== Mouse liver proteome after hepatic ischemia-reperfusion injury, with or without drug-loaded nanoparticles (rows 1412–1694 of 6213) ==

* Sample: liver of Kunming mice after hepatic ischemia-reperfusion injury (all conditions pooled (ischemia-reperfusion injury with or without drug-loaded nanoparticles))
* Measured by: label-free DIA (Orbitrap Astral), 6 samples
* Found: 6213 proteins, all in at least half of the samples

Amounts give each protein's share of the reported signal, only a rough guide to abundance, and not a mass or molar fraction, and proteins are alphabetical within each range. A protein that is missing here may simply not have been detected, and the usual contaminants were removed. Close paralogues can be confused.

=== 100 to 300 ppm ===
* A1cf, APOBEC1 complementation factor
* Acot2, Acyl-coenzyme A thioesterase 2, mitochondrial
* Adsl, Adenylosuccinate lyase
* Agpat3, 1-acyl-sn-glycerol-3-phosphate acyltransferase gamma
* Ahsa1, Activator of 90 kDa heat shock protein ATPase homolog 1
* Aimp2, Aminoacyl tRNA synthase complex-interacting multifunctional protein 2
* Anxa7, Annexin A7
* Ap1g1, AP-1 complex subunit gamma-1
* Apex1, DNA repair nuclease/redox regulator APEX1
* Api5, Apoptosis inhibitor 5
* Arpc5, Actin-related protein 2/3 complex subunit 5
* Blvra, Biliverdin reductase A
* C4bpa, C4b-binding protein
* Cers2, Ceramide synthase 2
* Cfb, Complement factor B
* Chchd4, Mitochondrial intermembrane space import and assembly protein 40
* Chd4, Chromodomain-helicase-DNA-binding protein 4
* Clec4g, C-type lectin domain family 4 member G
* Clu, Clusterin
* Crk, Adapter molecule crk
* Cse1l, Exportin-2
* Cttn, Src substrate cortactin
* Cyp4a14, Cytochrome P450 4A14
* Cyp51a1, Lanosterol 14-alpha demethylase
* D2hgdh, D-2-hydroxyglutarate dehydrogenase, mitochondrial
* Dhrs7, Dehydrogenase/reductase SDR family member 7
* Dnajc11, DnaJ homolog subfamily C member 11
* Dpm1, Dolichol-phosphate mannosyltransferase subunit 1
* Dynll2, Dynein light chain 2, cytoplasmic
* Eif3f, Eukaryotic translation initiation factor 3 subunit F
* Eif3m, Eukaryotic translation initiation factor 3 subunit M
* Eif4b, Eukaryotic translation initiation factor 4B
* G6pc1, Glucose-6-phosphatase catalytic subunit 1
* Gimap8, GTPase IMAP family member 8
* Gls2, Glutaminase liver isoform, mitochondrial
* Gorasp2, Golgi reassembly-stacking protein 2
* Gphn, Gephyrin
* Gstm7, Glutathione S-transferase Mu 7
* H2-Q10, H-2 class I histocompatibility antigen, Q10 alpha chain
* Hectd1, E3 ubiquitin-protein ligase HECTD1
* Hmga1, High mobility group protein HMG-I/HMG-Y
* Hmgn5, High mobility group nucleosome-binding domain-containing protein 5
* Hnrnpa1, Heterogeneous nuclear ribonucleoprotein A1
* Homer2, Homer protein homolog 2
* Ifitm3, Interferon-induced transmembrane protein 3
* Isg15, Ubiquitin-like protein ISG15
* Ist1, IST1 homolog
* Itga5, Integrin alpha-5
* Itgb1, Integrin beta-1
* Itpr1, Inositol 1,4,5-trisphosphate-gated calcium channel ITPR1
* Khdrbs1, KH domain-containing, RNA-binding, signal transduction-associated protein 1
* Lamp1, Lysosome-associated membrane glycoprotein 1
* Lmf1, Lipase maturation factor 1
* Lrpap1, Alpha-2-macroglobulin receptor-associated protein
* Lyrm4, LYR motif-containing protein 4
* M6pr, Cation-dependent mannose-6-phosphate receptor
* Map4, Microtubule-associated protein 4
* Mcee, Methylmalonyl-CoA epimerase, mitochondrial
* Mia2, Melanoma inhibitory activity protein 2
* Mrc1, Macrophage mannose receptor 1
* Mrpl12, Large ribosomal subunit protein bL12m
* Mtch1, Mitochondrial carrier homolog 1
* Mtnd4, NADH-ubiquinone oxidoreductase chain 4
* Mtpn, Myotrophin
* Myo1b, Unconventional myosin-Ib
* Ndufa6, NADH dehydrogenase [ubiquinone] 1 alpha subcomplex subunit 6
* Ndufaf2, NADH dehydrogenase [ubiquinone] 1 alpha subcomplex assembly factor 2
* Nmt1, Glycylpeptide N-tetradecanoyltransferase 1
* Nop58, Nucleolar protein 58
* Npc2, NPC intracellular cholesterol transporter 2
* Ogfr, Opioid growth factor receptor
* Orm1, Alpha-1-acid glycoprotein 1
* Paics, Bifunctional phosphoribosylaminoimidazole carboxylase/phosphoribosylaminoimidazole succinocarboxamide synthetase
* Pdcd6ip, Programmed cell death 6-interacting protein
* Pfkfb1, 6-phosphofructo-2-kinase/fructose-2,6-bisphosphatase 1
* Phyhd1, Phytanoyl-CoA dioxygenase domain-containing protein 1
* Ppip5k2, Inositol hexakisphosphate and diphosphoinositol-pentakisphosphate kinase 2
* Psmb10, Proteasome subunit beta type-10
* Psmb9, Proteasome subunit beta type-9
* Puf60, Poly(U)-binding-splicing factor PUF60
* Pycr3, Pyrroline-5-carboxylate reductase 3
* QNG1, Queuosine 5'-phosphate N-glycosylase/hydrolase
* Rab2a, Ras-related protein Rab-2A
* Rab32, Ras-related protein Rab-32
* Rbmxl1, RNA binding motif protein, X-linked-like-1
* Saa2, Serum amyloid A-2 protein
* Samm50, Sorting and assembly machinery component 50 homolog
* Sel1l, Protein sel-1 homolog 1
* Skic3, Superkiller complex protein 3
* Slc25a42, Mitochondrial coenzyme A transporter SLC25A42
* Slc6a13, Sodium- and chloride-dependent GABA transporter 2
* Snrpb/Snrpn, Small nuclear ribonucleoprotein-associated protein B
* Snx12, Sorting nexin-12
* Spcs2, Signal peptidase complex subunit 2
* Sptbn1, Spectrin beta chain, non-erythrocytic 1
* Stat1, Signal transducer and activator of transcription 1
* Stoml2, Stomatin-like protein 2, mitochondrial
* Syap1, Synapse-associated protein 1
* Tapbp, Tapasin
* Tmco1, Calcium load-activated calcium channel
* Tnfaip8l1, Tumor necrosis factor alpha-induced protein 8-like protein 1
* Trim28, Transcription intermediary factor 1-beta
* Tspo, Translocator protein
* Ttn, Titin
* Twf1, Twinfilin-1
* U2surp, U2 snRNP-associated SURP motif-containing protein
* Ube2i, SUMO-conjugating enzyme UBC9
* Ufm1, Ubiquitin-fold modifier 1
* Uggt1, UDP-glucose:glycoprotein glucosyltransferase 1
* Usp9x, Ubiquitin carboxyl-terminal hydrolase 9X
* Vwa5a, von Willebrand factor A domain-containing protein 5A
* Wars1, Tryptophan--tRNA ligase, cytoplasmic
* Wdr45, WD repeat domain phosphoinositide-interacting protein 4

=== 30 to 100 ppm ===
* Abcf1, ATP-binding cassette sub-family F member 1
* Acsf3, Malonate--CoA ligase ACSF3, mitochondrial
* Actr1b, Beta-centractin
* Akap1, A-kinase anchor protein 1, mitochondrial
* Als2, Alsin
* Amfr, E3 ubiquitin-protein ligase AMFR
* Anxa11, Annexin A11
* Ap1m1, AP-1 complex subunit mu-1
* Apoo, MICOS complex subunit Mic26
* Arl6ip5, PRA1 family protein 3
* Arl8b, ADP-ribosylation factor-like protein 8B
* Arpc1a, Actin-related protein 2/3 complex subunit 1A
* Aspg, 60 kDa lysophospholipase
* Atp1b3, Sodium/potassium-transporting ATPase subunit beta-3
* Atp6v1a, V-type proton ATPase catalytic subunit A
* Btf3, Transcription factor BTF3
* Cacybp, Calcyclin-binding protein
* Cavin1, Caveolae-associated protein 1
* Ccar2, Cell cycle and apoptosis regulator protein 2
* Ccs, Copper chaperone for superoxide dismutase
* Cd1d1, Antigen-presenting glycoprotein CD1d1
* Cd9, CD9 antigen
* Cdh2, Cadherin-2
* Cdk5rap3, CDK5 regulatory subunit-associated protein 3
* Cdv3, Protein CDV3
* Ces1e, Carboxylesterase 1E
* Cgn, Cingulin
* Chil3, Chitinase-like protein 3
* Cldn3, Claudin-3
* Clic1, Chloride intracellular channel protein 1
* Clpb, Mitochondrial disaggregase
* Clpx, ATP-dependent clpX-like chaperone, mitochondrial
* Cnbp, CCHC-type zinc finger nucleic acid binding protein
* Col14a1, Collagen alpha-1(XIV) chain
* Cops3, COP9 signalosome complex subunit 3
* Cpn2, Carboxypeptidase N subunit 2
* Cpped1, Serine/threonine-protein phosphatase CPPED1
* Creg1, Protein CREG1
* Csnk2b, Casein kinase II subunit beta
* Ctif, CBP80/20-dependent translation initiation factor
* Ctnnb1, Catenin beta-1
* Ctsa, Lysosomal protective protein
* Ctsc, Dipeptidyl peptidase 1
* Cxadr, Coxsackievirus and adenovirus receptor homolog
* Cyp4a10, Cytochrome P450 4A10
* Dapk1, Death-associated protein kinase 1
* Dazap1, DAZ-associated protein 1
* Dnaja3, DnaJ homolog subfamily A member 3, mitochondrial
* Eea1, Early endosome antigen 1
* Efhd2, EF-hand domain-containing protein D2
* Eif2a, Eukaryotic translation initiation factor 2A
* Eif3i, Eukaryotic translation initiation factor 3 subunit I
* Emc7, Endoplasmic reticulum membrane protein complex subunit 7
* Eny2, Transcription and mRNA export factor ENY2
* Ergic1, Endoplasmic reticulum-Golgi intermediate compartment protein 1
* Fads1, Acyl-CoA (8-3)-desaturase
* Faf2, FAS-associated factor 2
* Fam210b, Protein FAM210B, mitochondrial
* Farsa, Phenylalanine--tRNA ligase alpha subunit
* Fkbp8, Peptidyl-prolyl cis-trans isomerase FKBP8
* Gale, UDP-glucose 4-epimerase
* Gars1, Glycine--tRNA ligase
* Gdap2, Ganglioside-induced differentiation-associated protein 2
* Ggcx, Vitamin K-dependent gamma-carboxylase
* Gnai3, Guanine nucleotide-binding protein G(i) subunit alpha-3
* Gpam, Glycerol-3-phosphate acyltransferase 1, mitochondrial
* Gsdmd, Gasdermin-D
* Gsn, Gelsolin
* Gsr, Glutathione reductase, mitochondrial
* Hacd2, Very-long-chain (3R)-3-hydroxyacyl-CoA dehydratase 2
* Hmbs, Porphobilinogen deaminase
* Hmgb2, High mobility group protein B2
* Hspb8, Heat shock protein beta-8
* Hykk, Hydroxylysine kinase
* Ifi35, Interferon-induced 35 kDa protein homolog
* Ifih1, Interferon-induced helicase C domain-containing protein 1
* Irf2bpl, Probable E3 ubiquitin-protein ligase IRF2BPL
* Isyna1, Inositol-3-phosphate synthase 1
* Itga1, Integrin alpha-1
* Kgd4, Alpha-ketoglutarate dehydrogenase component 4
* Larp4, La-related protein 4
* Ldhb, L-lactate dehydrogenase B chain
* Lgmn, Legumain
* Lima1, LIM domain and actin-binding protein 1
* Lsm8, U6 snRNA-associated Sm-like protein LSm8
* Magt1, Dolichyl-diphosphooligosaccharide--protein glycosyltransferase subunit MAGT1
* Maoa, Amine oxidase [flavin-containing] A
* Map2k2, Dual specificity mitogen-activated protein kinase kinase 2
* Mapk1, Mitogen-activated protein kinase 1
* Mapre1, Microtubule-associated protein RP/EB family member 1
* Mbl2, Mannose-binding protein C
* Mcts1, Malignant T-cell-amplified sequence 1
* Mob4, MOB-like protein phocein
* Mpv17, Mitochondrial inner membrane protein Mpv17
* Mrpl11, Large ribosomal subunit protein uL11m
* Mrpl32, Large ribosomal subunit protein bL32m
* Mthfs, 5-formyltetrahydrofolate cyclo-ligase
* Naa15, N-alpha-acetyltransferase 15, NatA auxiliary subunit
* Nap1l1, Nucleosome assembly protein 1-like 1
* Nat2, Arylamine N-acetyltransferase 2
* Ndufb1, NADH dehydrogenase [ubiquinone] 1 beta subcomplex subunit 1
* Nfs1, Cysteine desulfurase
* Nmi, N-myc-interactor
* Nnmt, Nicotinamide N-methyltransferase
* Nsf, Vesicle-fusing ATPase
* Nsfl1c, NSFL1 cofactor p47
* Nudt12, NAD-capped RNA hydrolase NUDT12
* Nudt19, Acyl-coenzyme A diphosphatase NUDT19
* Nup93, Nuclear pore complex protein Nup93
* Osbp, Oxysterol-binding protein 1
* P01631, Ig kappa chain V-II region 26-10
* Pafah2, Platelet-activating factor acetylhydrolase 2, cytoplasmic
* Pdcd6, Programmed cell death protein 6
* Pfkl, ATP-dependent 6-phosphofructokinase, liver type
* Pgm3, Phosphoacetylglucosamine mutase
* Picalm, Phosphatidylinositol-binding clathrin assembly protein
* Plaa, Phospholipase A-2-activating protein
* Plbd1, Phospholipase B-like 1
* Pmpcb, Mitochondrial-processing peptidase subunit beta
* Ppcs, Phosphopantothenate--cysteine ligase
* Ppm1b, Protein phosphatase 1B
* Ppp6c, Serine/threonine-protein phosphatase 6 catalytic subunit
* Prkaca, cAMP-dependent protein kinase catalytic subunit alpha
* Prrc1, Protein PRRC1
* Psmd5, 26S proteasome non-ATPase regulatory subunit 5
* Psmf1, Proteasome inhibitor PI31 subunit
* Ptrh2, Peptidyl-tRNA hydrolase 2, mitochondrial
* Pyroxd2, Pyridine nucleotide-disulfide oxidoreductase domain-containing protein 2
* Q5EBG8, Uncharacterized protein C1orf50 homolog
* Rab8a, Ras-related protein Rab-8A
* Rap1b, Ras-related protein Rap-1b
* Rbm14, RNA-binding protein 14
* Retsat, All-trans-retinol 13,14-reductase
* Rmdn1, Regulator of microtubule dynamics protein 1
* Rmdn2, Regulator of microtubule dynamics protein 2
* Rras, Ras-related protein R-Ras
* Rsu1, Ras suppressor protein 1
* Ruvbl1, RuvB-like 1
* S100a13, Protein S100-A13
* Saa4, Serum amyloid A-4 protein
* Sarnp, SAP domain-containing ribonucleoprotein
* Scarb1, Scavenger receptor class B member 1
* Scarb2, Lysosome membrane protein 2
* Sdf2l1, Stromal cell-derived factor 2-like protein 1
* Sec13, Protein SEC13 homolog
* Selenbp2, Selenium-binding protein 2
* Serpinf2, Alpha-2-antiplasmin
* Skic8, Superkiller complex protein 8
* Slc25a23, Mitochondrial adenyl nucleotide antiporter SLC25A23
* Slc25a4, ADP/ATP translocase 1
* Slc26a1, Sulfate anion transporter 1
* Smarca5, SWI/SNF-related matrix-associated actin-dependent regulator of chromatin subfamily A member 5
* Snrnp70, U1 small nuclear ribonucleoprotein 70 kDa
* Snx5, Sorting nexin-5
* Snx9, Sorting nexin-9
* Srp14, Signal recognition particle 14 kDa protein
* Srprb, Signal recognition particle receptor subunit beta
* Stbd1, Starch-binding domain-containing protein 1
* Stom, Stomatin
* Sts, Steryl-sulfatase
* Stt3b, Dolichyl-diphosphooligosaccharide--protein glycosyltransferase subunit STT3B
* Sub1, Activated RNA polymerase II transcriptional coactivator p15
* Tmem19, Transmembrane protein 19
* Tnks1bp1, 182 kDa tankyrase-1-binding protein
* Tpp2, Tripeptidyl-peptidase 2
* Tram1, Translocating chain-associated membrane protein 1
* Uap1, UDP-N-acetylhexosamine pyrophosphorylase
* Ubxn1, UBX domain-containing protein 1
* Uchl5, Ubiquitin carboxyl-terminal hydrolase isozyme L5
* Zmpste24, CAAX prenyl protease 1 homolog